## Hist1h2af (Histone H2A type 1-F), Mus musculus [Q8CGP5]

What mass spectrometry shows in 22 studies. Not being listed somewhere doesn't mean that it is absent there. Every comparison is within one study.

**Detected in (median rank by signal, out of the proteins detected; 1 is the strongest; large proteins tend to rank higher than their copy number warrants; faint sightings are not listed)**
T-cell blasts; #2 of 4100 (1 study)
bone marrow inflammatory monocytes; #3 of 6700 (1 study)
spinal cord stem cell cultures; #16 of 4900 (1 study)
hematopoietic stem cells; #11 of 1200 (1 study)
myeloid-derived suppressor cells; #7 of 340 (1 study)
colon (Mus musculus with Citrobacter rodentium); #45 of 4700 (1 study)
Th17 cells; #150 of 6000 (1 study)
Pfa1 embryonic fibroblasts; #310 of 2800 (1 study)
feces; #190 of 990 (1 study)
sublingual gland; #450 of 3900 (1 study)
muscle; #460 of 3500 (1 study)
cortical thymic epithelial cells; #470 of 2900 (1 study)
submandibular gland; #770 of 3900 (1 study)
lens; #1600 of 3200 (1 study)
diaphragm; #2300 of 6100 (1 study)
striatum; #5400 of 8800 (1 study)

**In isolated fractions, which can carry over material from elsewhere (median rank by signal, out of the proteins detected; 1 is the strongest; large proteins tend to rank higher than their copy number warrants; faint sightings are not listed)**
liver, nuclear extract; #1 of 6500 (1 study)
kidney, nuclear extract; #3 of 7200 (1 study)
lung, nuclear extract; #4 of 7400 (1 study)
T-cell blasts, exosomes; #10 of 3100 (1 study)
T-cell blasts, T-cell immunological synaptosomes; #95 of 3300 (1 study)
embryonic stem cells, nucleus; #180 of 3100 (1 study)

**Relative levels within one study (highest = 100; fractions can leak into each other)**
fractions of neural stem cells: nucleus 100

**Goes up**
whole lenses of postnatal day 1 C57BL/6J mice; K6W-Ub transgenic vs wild type, at postnatal day 1: 2-fold (n=3)
livers of adult female mice after 24 h fasting; hepatocyte Tsc1 knockout with RagA GTP vs wild type: 1.3-fold (n=4)

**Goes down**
primary B cells from mouse lymph nodes; activated vs naive: 2.1-fold (n=3)
CD19+ B cells sorted from lymph nodes of adult C57BL/6 mice; LPS and IL-4 (24 h) vs naive: 1.5-fold (n=3)
B cells purified from lymph nodes of adult C57BL/6 mice; anti-CD40 + IL-4 (40 h) vs naive: 1.9-fold (n=3)
B cells purified from lymph nodes of adult C57BL/6 mice; anti-IgM + anti-CD40 + IL-4 (40 h) vs naive: 1.9-fold (n=3)
B cells purified from lymph nodes of adult C57BL/6 mice; anti-IgM + IL-4 (40 h) vs naive: 2.4-fold (n=3)
whole lenses of postnatal day 1 C57BL/6J mice vs whole lenses of embryonic day 15.5 C57BL/6J mice; postnatal day 1 vs embryonic day 15.5, wild type: 3.7-fold (n=3)
naive CD4+ T cells purified from spleens of mice; 24 h activation with anti-CD3/CD28 vs resting, young mice: 2.2-fold (n=3)

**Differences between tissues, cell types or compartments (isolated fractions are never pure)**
Mus musculus; liver vs brain: 1.5-fold lower (n=2)
Mus musculus nuclear extract; lung vs liver, ZT10: 2.5-fold higher (n=3)
mouse neural stem cells; nucleus vs whole cell input: quantified only in nucleus (n=4)
mouse neural stem cells; nucleus vs cytosol: quantified only in nucleus (n=4)
Mus musculus T-cell blasts; TIS vs parental cell lysate: 7.1-fold lower (n=3)
Mus musculus T-cell blasts; TIS vs parental cell lysate: 4.5-fold lower (n=3)